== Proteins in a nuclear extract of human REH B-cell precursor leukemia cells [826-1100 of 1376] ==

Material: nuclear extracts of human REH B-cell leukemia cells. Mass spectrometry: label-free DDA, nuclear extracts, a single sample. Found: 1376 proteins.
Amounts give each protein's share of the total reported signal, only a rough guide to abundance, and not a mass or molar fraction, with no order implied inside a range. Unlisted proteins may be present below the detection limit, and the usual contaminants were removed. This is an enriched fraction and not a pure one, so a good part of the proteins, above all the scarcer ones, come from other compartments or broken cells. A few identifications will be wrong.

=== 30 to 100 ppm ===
ACTR1A – Alpha-centractin | annotated in: cytoplasm and cytoskeleton
ALDOA – Fructose-bisphosphate aldolase A | annotated in: cytoplasm and myofibril
ANAPC10 – Anaphase-promoting complex subunit 10
APOBEC3C/APOBEC3F/APOBEC3D – DNA dC->dU-editing enzyme APOBEC-3C | annotated in: nucleus and cytoplasm
AURKA – Aurora kinase A | annotated in: cytoplasm and cytoskeleton
BEND3 – BEN domain-containing protein 3 | annotated in: nucleus and nucleolus
BRD7 – Bromodomain-containing protein 7 | annotated in: nucleus and chromosome
BRD8 – Bromodomain-containing protein 8 | annotated in: nucleus
CAPZA2 – F-actin-capping protein subunit alpha-2
CBLL1 – E3 ubiquitin-protein ligase Hakai | annotated in: nucleus and nucleoplasm
CBX1 – Chromobox protein homolog 1 | annotated in: nucleus
CCNB2 – G2/mitotic-specific cyclin-B2
CCNK – Cyclin-K | annotated in: nucleus
CCNL1 – Cyclin-L1 | annotated in: nucleus and nucleoplasm
CD2BP2 – CD2 antigen cytoplasmic tail-binding protein 2 | annotated in: cytoplasm and nucleus
CDC23 – Cell division cycle protein 23 homolog
CDC40 – Pre-mRNA-processing factor 17 | annotated in: nucleus
CDK2 – Cyclin-dependent kinase 2 | annotated in: cytoplasm and cytoskeleton
CELF1 – CUGBP Elav-like family member 1 | annotated in: nucleus and cytoplasm
CETN2 – Centrin-2 | annotated in: cytoplasm and cytoskeleton
CHAF1A – Chromatin assembly factor 1 subunit A | annotated in: nucleus
CHAMP1 – Chromosome alignment-maintaining phosphoprotein 1 | annotated in: nucleus and chromosome
CHD2 – Chromodomain-helicase-DNA-binding protein 2 | annotated in: nucleus
CKAP5 – Cytoskeleton-associated protein 5 | annotated in: cytoplasm and cytoskeleton
CKS1B – Cyclin-dependent kinases regulatory subunit 1
CLK2 – Dual specificity protein kinase CLK2 | annotated in: nucleus
CMSS1 – Protein CMSS1
CRNKL1 – Crooked neck-like protein 1 | annotated in: nucleus
CSNK1D/CSNK1E – Casein kinase I isoform delta | annotated in: cytoplasm and nucleus
CTBP2 – C-terminal-binding protein 2 | annotated in: nucleus and synapse
CXXC1 – CXXC-type zinc finger protein 1 | annotated in: nucleus
CYC1 – Cytochrome c1, heme protein, mitochondrial | annotated in: mitochondrion
DBNL – Drebrin-like protein | annotated in: cytoplasm and cytoskeleton
DDX19A/DDX19B – ATP-dependent RNA helicase DDX19A | annotated in: cytoplasm and nucleus
DDX41 – Probable ATP-dependent RNA helicase DDX41 | annotated in: nucleus and cytoplasm
DDX49 – Probable ATP-dependent RNA helicase DDX49 | annotated in: nucleus and nucleolus
DDX51 – ATP-dependent RNA helicase DDX51 | annotated in: nucleus and nucleolus
DHX8 – ATP-dependent RNA helicase DHX8 | annotated in: nucleus
DNAJA2 – DnaJ homolog subfamily A member 2 | annotated in: membrane
DYNC1H1 – Cytoplasmic dynein 1 heavy chain 1 | annotated in: cytoplasm and cytoskeleton
DYNLL1/DYNLL2 – Dynein light chain 1, cytoplasmic | annotated in: cytoplasm and cytoskeleton
EFHD2 – EF-hand domain-containing protein D2 | annotated in: membrane raft
EHMT1 – Histone-lysine N-methyltransferase EHMT1 | annotated in: nucleus and chromosome
EIF3B – Eukaryotic translation initiation factor 3 subunit B | annotated in: cytoplasm and stress granule
EIF3E – Eukaryotic translation initiation factor 3 subunit E | annotated in: cytoplasm and nucleus
EIF3F – Eukaryotic translation initiation factor 3 subunit F | annotated in: cytoplasm
EIF3G – Eukaryotic translation initiation factor 3 subunit G | annotated in: cytoplasm and nucleus
EIF3H – Eukaryotic translation initiation factor 3 subunit H | annotated in: cytoplasm
EIF3L – Eukaryotic translation initiation factor 3 subunit L | annotated in: cytoplasm
EIF5A/EIF5A2/EIF5AL1 – Eukaryotic translation initiation factor 5A-1 | annotated in: cytoplasm and nucleus
EIF5B – Eukaryotic translation initiation factor 5B | annotated in: cytoplasm
EPC2 – Enhancer of polycomb homolog 2 | annotated in: nucleus
ERCC2 – General transcription and DNA repair factor IIH helicase subunit XPD | annotated in: nucleus and cytoplasm
EXOSC2 – Exosome complex component RRP4 | annotated in: cytoplasm and nucleus
EXOSC3 – Exosome complex component RRP40 | annotated in: cytoplasm and nucleus
EXOSC5 – Exosome complex component RRP46 | annotated in: nucleus and nucleolus
EXOSC7 – Exosome complex component RRP42 | annotated in: nucleus and nucleolus
FLOT2 – Flotillin-2 | annotated in: cell membrane and membrane
FNBP4 – Formin-binding protein 4
FOXK2 – Forkhead box protein K2 | annotated in: nucleus and cytoplasm
FYTTD1 – UAP56-interacting factor | annotated in: nucleus and nucleoplasm
GNAI1 – Guanine nucleotide-binding protein G(i) subunit alpha-1 | annotated in: nucleus and cytoplasm
GRWD1 – Glutamate-rich WD repeat-containing protein 1 | annotated in: nucleus and nucleolus
GSTP1 – Glutathione S-transferase P | annotated in: cytoplasm and mitochondrion
GTF3C3 – General transcription factor 3C polypeptide 3 | annotated in: nucleus
H2AX/H2AC1 – Histone H2AX | annotated in: nucleus and chromosome
HADHB – Trifunctional enzyme subunit beta, mitochondrial | annotated in: mitochondrion and endoplasmic reticulum
HDGF – Hepatoma-derived growth factor | annotated in: nucleus and cytoplasm
HSPH1 – Heat shock protein 105 kDa | annotated in: cytoplasm
IKZF2 – Zinc finger protein Helios | annotated in: nucleus
INO80 – Chromatin-remodeling ATPase INO80 | annotated in: cytoplasm and nucleus
INO80C – INO80 complex subunit C | annotated in: nucleus
INTS1 – Integrator complex subunit 1 | annotated in: nucleus
INTS9 – Integrator complex subunit 9 | annotated in: nucleus and cytoplasm
ISY1 – Pre-mRNA-splicing factor ISY1 homolog | annotated in: nucleus
KARS1 – Lysine--tRNA ligase | annotated in: cytoplasm and cytosol
KAT8 – Histone acetyltransferase KAT8 | annotated in: nucleus and chromosome
KCTD18 – BTB/POZ domain-containing protein KCTD18
KDM2B – Lysine-specific demethylase 2B | annotated in: nucleus and nucleolus
KIF4A – Chromosome-associated kinesin KIF4A | annotated in: nucleus and cytoplasm
KPNA1 – Importin subunit alpha-5 | annotated in: cytoplasm and nucleus
KPNA4 – Importin subunit alpha-3 | annotated in: cytoplasm and nucleus
KRAS/HRAS/NRAS – GTPase KRas | annotated in: cell membrane and endomembrane system
LAS1L – Ribosomal biogenesis protein LAS1L | annotated in: nucleus and nucleolus
LGALS8 – Galectin-8 | annotated in: cytoplasmic vesicle and cytoplasm
LONP1 – Lon protease homolog, mitochondrial | annotated in: mitochondrion
LSM4 – U6 snRNA-associated Sm-like protein LSm4 | annotated in: nucleus
LSM5 – U6 snRNA-associated Sm-like protein LSm5 | annotated in: nucleus
LUC7L – Putative RNA-binding protein Luc7-like 1
MACROH2A1 – Core histone macro-H2A.1 | annotated in: nucleus and chromosome
MAD1L1 – Mitotic spindle assembly checkpoint protein MAD1 | annotated in: nucleus and chromosome
MAPRE1 – Microtubule-associated protein RP/EB family member 1 | annotated in: cytoplasm and cytoskeleton
MARCKSL1 – MARCKS-related protein | annotated in: cytoplasm and cytoskeleton
MBD4 – Methyl-CpG-binding domain protein 4 | annotated in: nucleus
MCM4 – DNA replication licensing factor MCM4 | annotated in: nucleus and chromosome
MCM5 – DNA replication licensing factor MCM5 | annotated in: nucleus and chromosome
MCM6 – DNA replication licensing factor MCM6 | annotated in: nucleus and chromosome
MCM7 – DNA replication licensing factor MCM7 | annotated in: nucleus and chromosome
MDH2 – Malate dehydrogenase, mitochondrial | annotated in: mitochondrion
MED1 – Mediator of RNA polymerase II transcription subunit 1 | annotated in: nucleus
MMTAG2 – Multiple myeloma tumor-associated protein 2
MNAT1 – CDK-activating kinase assembly factor MAT1 | annotated in: nucleus
MRFAP1 – MORF4 family-associated protein 1 | annotated in: nucleus and cytoplasm
MRTO4 – mRNA turnover protein 4 homolog | annotated in: nucleus and nucleolus
MSH3 – DNA mismatch repair protein Msh3
MYL12A/MYL12B/MYL9 – Myosin regulatory light chain 12A
MYO18A – Unconventional myosin-XVIIIa | annotated in: Golgi and cytoplasm
NDUFA12 – NADH dehydrogenase [ubiquinone] 1 alpha subcomplex subunit 12 | annotated in: mitochondrion
NDUFA13 – NADH dehydrogenase [ubiquinone] 1 alpha subcomplex subunit 13 | annotated in: mitochondrion and nucleus
NDUFB10 – NADH dehydrogenase [ubiquinone] 1 beta subcomplex subunit 10 | annotated in: mitochondrion
NDUFS6 – NADH dehydrogenase [ubiquinone] iron-sulfur protein 6, mitochondrial | annotated in: mitochondrion
NDUFV2 – NADH dehydrogenase [ubiquinone] flavoprotein 2, mitochondrial | annotated in: mitochondrion
NELFA – Negative elongation factor A | annotated in: nucleus
NELFB – Negative elongation factor B | annotated in: nucleus
NELFCD – Negative elongation factor C/D | annotated in: nucleus
NKRF – NF-kappa-B-repressing factor | annotated in: nucleus and nucleolus
NME2 – Nucleoside diphosphate kinase B | annotated in: cytoplasm and cell projection
NOL9 – Polynucleotide 5'-hydroxyl-kinase NOL9 | annotated in: nucleus and nucleolus
NR2C2 – Nuclear receptor subfamily 2 group C member 2 | annotated in: nucleus
ORC1 – Origin recognition complex subunit 1 | annotated in: nucleus
PA2G4 – Proliferation-associated protein 2G4 | annotated in: cytoplasm and nucleus
PALM2AKAP2 – PALM2-AKAP2 fusion protein | annotated in: apical cell membrane
PATZ1 – POZ-, AT hook-, and zinc finger-containing protein 1 | annotated in: nucleus
PAXBP1 – PAX3- and PAX7-binding protein 1 | annotated in: nucleus
PCID2 – PCI domain-containing protein 2 | annotated in: cytoplasm and nucleus
PHF10 – PHD finger protein 10 | annotated in: nucleus
PHF2 – Lysine-specific demethylase PHF2 | annotated in: nucleus and nucleolus
PHF8 – Histone lysine demethylase PHF8 | annotated in: nucleus and nucleolus
POGZ – Pogo transposable element with ZNF domain | annotated in: nucleus and chromosome
POLR1F – DNA-directed RNA polymerase I subunit RPA43 | annotated in: nucleus and nucleolus
PPIE – Peptidyl-prolyl cis-trans isomerase E | annotated in: nucleus
PPIL1 – Peptidyl-prolyl cis-trans isomerase-like 1 | annotated in: nucleus
PPP2CA/PPP2CB – Serine/threonine-protein phosphatase 2A catalytic subunit alpha isoform | annotated in: cytoplasm and nucleus
PRR12 – Proline-rich protein 12 | annotated in: nucleus and postsynaptic density
PRR36 – Proline-rich protein 36
PRRC2A – Protein PRRC2A | annotated in: cytoplasm and nucleus
PWP1 – Periodic tryptophan protein 1 homolog | annotated in: nucleus and nucleolus
PWWP3A – PWWP domain-containing DNA repair factor 3A | annotated in: nucleus
PYHIN1 – Pyrin and HIN domain-containing protein 1 | annotated in: nucleus and nucleoplasm
QKI – KH domain-containing RNA-binding protein QKI | annotated in: nucleus and cytoplasm
RAE1 – mRNA export factor RAE1 | annotated in: cytoplasm and nucleus
RALA – Ras-related protein Ral-A | annotated in: cell membrane and cleavage furrow
RBBP5 – Retinoblastoma-binding protein 5 | annotated in: nucleus
RBM15B – Putative RNA-binding protein 15B | annotated in: nucleus and nucleoplasm
RBM19 – Probable RNA-binding protein 19 | annotated in: nucleus and nucleolus
RGS19 – Regulator of G-protein signaling 19 | annotated in: membrane
RMI2 – RecQ-mediated genome instability protein 2 | annotated in: nucleus
RNF40 – E3 ubiquitin-protein ligase BRE1B | annotated in: nucleus
RNMT – mRNA cap guanine-N(7) methyltransferase | annotated in: nucleus
RPL22L1 – Ribosomal protein eL22-like
RPL24 – Large ribosomal subunit protein eL24 | annotated in: cytoplasm
RPL34 – Large ribosomal subunit protein eL34 | annotated in: cytoplasm and cytosol
RPL38 – Large ribosomal subunit protein eL38 | annotated in: cytoplasm
RPP30 – Ribonuclease P protein subunit p30 | annotated in: nucleus and nucleolus
RPS15 – Small ribosomal subunit protein uS19 | annotated in: cytoplasm
RPS24 – Small ribosomal subunit protein eS24 | annotated in: cytoplasm and nucleus
RRP9 – U3 small nucleolar RNA-interacting protein 2 | annotated in: nucleus and nucleolus
RTRAF – RNA transcription, translation and transport factor protein | annotated in: nucleus and cytoplasm
SETD1A – Histone-lysine N-methyltransferase SETD1A | annotated in: nucleus and chromosome
SHMT2 – Serine hydroxymethyltransferase, mitochondrial | annotated in: mitochondrion and cytoplasm
SIRT6 – NAD-dependent protein deacylase sirtuin-6 | annotated in: nucleus and chromosome
SMARCAD1 – SWI/SNF-related matrix-associated actin-dependent regulator of chromatin subfamily A containing DEAD/H box 1 | annotated in: nucleus and chromosome
SMARCAL1 – SWI/SNF-related matrix-associated actin-dependent regulator of chromatin subfamily A-like protein 1 | annotated in: nucleus
SNIP1 – Smad nuclear-interacting protein 1 | annotated in: nucleus
SPTY2D1 – Protein SPT2 homolog | annotated in: nucleus and nucleolus
SSB – Lupus La protein | annotated in: nucleus
SSR4 – Translocon-associated protein subunit delta | annotated in: endoplasmic reticulum
STRAP – Serine-threonine kinase receptor-associated protein | annotated in: cytoplasm and nucleus
SUDS3 – Sin3 histone deacetylase corepressor complex component SDS3 | annotated in: nucleus
SUGP2 – SURP and G-patch domain-containing protein 2 | annotated in: nucleus
SUN2 – SUN domain-containing protein 2 | annotated in: nucleus and endosome membrane
SUPT20H – Transcription factor SPT20 homolog | annotated in: nucleus
SYF2 – Pre-mRNA-splicing factor SYF2 | annotated in: nucleus
TAF1/TAF1L – Transcription initiation factor TFIID subunit 1 | annotated in: nucleus
TBL1X/TBL1Y – F-box-like/WD repeat-containing protein TBL1X | annotated in: nucleus
TBP/TBPL2 – TATA-box-binding protein | annotated in: nucleus
TCF3 – Transcription factor E2-alpha | annotated in: nucleus
TFAP4 – Transcription factor AP-4 | annotated in: nucleus
THOC3 – THO complex subunit 3 | annotated in: nucleus
TOE1 – Target of EGR1 protein 1 | annotated in: nucleus and nucleolus
TOMM22 – Mitochondrial import receptor subunit TOM22 homolog | annotated in: mitochondrion
TOMM70 – Mitochondrial import receptor subunit TOM70 | annotated in: mitochondrion
TOPBP1 – DNA topoisomerase 2-binding protein 1 | annotated in: nucleus and chromosome
TTF2 – Transcription termination factor 2 | annotated in: cytoplasm and nucleus
TXNL4A – Thioredoxin-like protein 4A | annotated in: nucleus
UPF1 – Regulator of nonsense transcripts 1 | annotated in: cytoplasm and p-body
UQCRFS1/UQCRFS1P1 – Cytochrome b-c1 complex subunit Rieske, mitochondrial | annotated in: mitochondrion
URB1 – Nucleolar pre-ribosomal-associated protein 1 | annotated in: nucleus and nucleolus
USF2 – Upstream stimulatory factor 2 | annotated in: nucleus
USP48 – Ubiquitin carboxyl-terminal hydrolase 48 | annotated in: cytoplasm and nucleus
VCL – Vinculin | annotated in: cell membrane and cell junction
VPS72 – Vacuolar protein sorting-associated protein 72 homolog | annotated in: nucleus
WIZ – Protein Wiz | annotated in: nucleus
YTHDF2 – YTH domain-containing family protein 2 | annotated in: cytoplasm and cytosol
YWHAH – 14-3-3 protein eta
ZFP91 – E3 ubiquitin-protein ligase ZFP91 | annotated in: nucleus
ZKSCAN8 – Zinc finger protein with KRAB and SCAN domains 8 | annotated in: nucleus
ZMYM3 – Zinc finger MYM-type protein 3 | annotated in: nucleus
ZNF148 – Zinc finger protein 148 | annotated in: nucleus
ZNF219 – Zinc finger protein 219 | annotated in: nucleus
ZNF281 – Zinc finger protein 281 | annotated in: nucleus
ZNF384 – Zinc finger protein 384 | annotated in: nucleus
ZNF451 – E3 SUMO-protein ligase ZNF451 | annotated in: nucleus and pml body
ZNF608 – Zinc finger protein 608
ZNF629 – Zinc finger protein 629 | annotated in: nucleus
ZNF768 – Zinc finger protein 768 | annotated in: nucleus and chromosome

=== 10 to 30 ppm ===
ANAPC4 – Anaphase-promoting complex subunit 4 | annotated in: nucleus
CDK7 – Cyclin-dependent kinase 7 | annotated in: nucleus and cytoplasm
CHLSN – Protein cholesin | annotated in: secreted
COX5A – Cytochrome c oxidase subunit 5A, mitochondrial | annotated in: mitochondrion
CPNE3 – Copine-3 | annotated in: nucleus and cytoplasm
DARS1 – Aspartate--tRNA ligase, cytoplasmic | annotated in: cytoplasm and cytosol
DCAF7 – DDB1- and CUL4-associated factor 7 | annotated in: cytoplasm and nucleus
DDX55 – ATP-dependent RNA helicase DDX55 | annotated in: nucleus and nucleoplasm
DPYSL2 – Dihydropyrimidinase-related protein 2 | annotated in: cytoplasm and cytosol
ECT2 – Protein ECT2 | annotated in: nucleus and cytoplasm
EHMT2 – Histone-lysine N-methyltransferase EHMT2 | annotated in: nucleus and chromosome
EIF3D – Eukaryotic translation initiation factor 3 subunit D | annotated in: cytoplasm
EIF4G1 – Eukaryotic translation initiation factor 4 gamma 1 | annotated in: cytoplasm and nucleus
EXOSC8 – Exosome complex component RRP43 | annotated in: cytoplasm and nucleus
FLI1 – Friend leukemia integration 1 transcription factor | annotated in: nucleus
FMR1 – Fragile X messenger ribonucleoprotein 1 | annotated in: cytoplasm and cytoplasmic ribonucleoprotein granule
GNL3L – Guanine nucleotide-binding protein-like 3-like protein | annotated in: nucleus and nucleolus
GPATCH4 – G patch domain-containing protein 4
GTF3C2 – General transcription factor 3C polypeptide 2 | annotated in: nucleus
GTSE1 – G2 and S phase-expressed protein 1 | annotated in: cytoplasm and cytoskeleton
H1-0 – Histone H1.0 | annotated in: nucleus and chromosome
HMBOX1 – Homeobox-containing protein 1 | annotated in: nucleus and cytoplasm
ILKAP – Integrin-linked kinase-associated serine/threonine phosphatase 2C | annotated in: cytoplasm
IMP3 – U3 small nucleolar ribonucleoprotein protein IMP3 | annotated in: nucleus and nucleolus
INTS13 – Integrator complex subunit 13 | annotated in: nucleus and cytoplasm
INTS14 – Integrator complex subunit 14 | annotated in: nucleus
KANSL1 – KAT8 regulatory NSL complex subunit 1 | annotated in: nucleus and chromosome
KANSL3 – KAT8 regulatory NSL complex subunit 3 | annotated in: nucleus and mitochondrion
KLF16 – Krueppel-like factor 16 | annotated in: nucleus
LIMA1 – LIM domain and actin-binding protein 1 | annotated in: cytoplasm and cell junction
MED23 – Mediator of RNA polymerase II transcription subunit 23 | annotated in: nucleus
MRE11 – Double-strand break repair protein MRE11 | annotated in: nucleus and chromosome
NDUFA6 – NADH dehydrogenase [ubiquinone] 1 alpha subcomplex subunit 6 | annotated in: mitochondrion
NDUFB5 – NADH dehydrogenase [ubiquinone] 1 beta subcomplex subunit 5, mitochondrial | annotated in: mitochondrion
NDUFB9 – NADH dehydrogenase [ubiquinone] 1 beta subcomplex subunit 9 | annotated in: mitochondrion
NIFK – MKI67 FHA domain-interacting nucleolar phosphoprotein | annotated in: nucleus and nucleolus
NSMCE1 – Non-structural maintenance of chromosomes element 1 homolog | annotated in: nucleus and chromosome
NT5E – 5'-nucleotidase | annotated in: cell membrane
NUTF2 – Nuclear transport factor 2 | annotated in: cytoplasm and cytosol
PES1 – Pescadillo homolog | annotated in: nucleus and nucleolus
PIN4 – Peptidyl-prolyl cis-trans isomerase NIMA-interacting 4 | annotated in: nucleus and nucleolus
POLB – DNA polymerase beta | annotated in: nucleus and cytoplasm
PPHLN1 – Periphilin-1 | annotated in: nucleus and cytoplasm
PRC1 – Protein regulator of cytokinesis 1 | annotated in: nucleus and cytoplasm
PUM3 – Pumilio homolog 3 | annotated in: nucleus and nucleolus
RANBP2 – E3 SUMO-protein ligase RanBP2 | annotated in: nucleus and nuclear pore complex
RECQL – ATP-dependent DNA helicase Q1 | annotated in: nucleus
RFX1 – MHC class II regulatory factor RFX1 | annotated in: nucleus
RMI1 – RecQ-mediated genome instability protein 1 | annotated in: nucleus
RP2 – Protein XRP2 | annotated in: cell membrane and cell projection
RPL10 – Large ribosomal subunit protein uL16 | annotated in: cytoplasm
RPL36 – Large ribosomal subunit protein eL36 | annotated in: cytoplasm and cytosol
SCAI – Protein SCAI | annotated in: membrane and nucleus
SENP3 – Sentrin-specific protease 3 | annotated in: nucleus and nucleolus
SFXN1 – Sideroflexin-1 | annotated in: mitochondrion
SNRNP27 – U4/U6.U5 small nuclear ribonucleoprotein 27 kDa protein | annotated in: nucleus
SP4 – Transcription factor Sp4 | annotated in: nucleus
SRPK1 – SRSF protein kinase 1 | annotated in: cytoplasm and nucleus
STIP1 – Stress-induced-phosphoprotein 1 | annotated in: cytoplasm and nucleus
STK26/STK25/STK24 – Serine/threonine-protein kinase 26 | annotated in: cytoplasm and Golgi
TAF3 – Transcription initiation factor TFIID subunit 3 | annotated in: nucleus
TPM4 – Tropomyosin alpha-4 chain | annotated in: cytoplasm and cytoskeleton
UQCRQ – Cytochrome b-c1 complex subunit 8 | annotated in: mitochondrion
USP10 – Ubiquitin carboxyl-terminal hydrolase 10 | annotated in: cytoplasm and nucleus
WDR75 – WD repeat-containing protein 75 | annotated in: nucleus and nucleolus
WDR89 – WD repeat-containing protein 89
ZC3HC1 – Zinc finger C3HC-type protein 1 | annotated in: nucleus
ZGPAT – Zinc finger CCCH-type with G patch domain-containing protein | annotated in: nucleus
ZNF618 – Zinc finger protein 618 | annotated in: nucleus and chromosome